SAUSA300_0730 (Uncharacterized membrane protein SAUSA300_0730) in Staphylococcus aureus

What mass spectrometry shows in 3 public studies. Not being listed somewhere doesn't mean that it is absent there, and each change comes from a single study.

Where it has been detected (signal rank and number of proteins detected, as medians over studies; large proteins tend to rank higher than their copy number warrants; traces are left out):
- cultured cells — #1100 of 1900 (2 studies, 880 to 1300)

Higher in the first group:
- growth in milk vs growth on BHI, in Staphylococcus aureus JE2 (MRSA) cultures grown on agar: 2.3x (n=5)
- growth in milk vs growth on bovine serum, in Staphylococcus aureus JE2 (MRSA) cultures grown on agar: 3.8x (n=5)

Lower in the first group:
- 6 µM L15 (5 h) vs DMSO, in Staphylococcus aureus USA300 Lac (JE2) cells: 2.2x (n=4)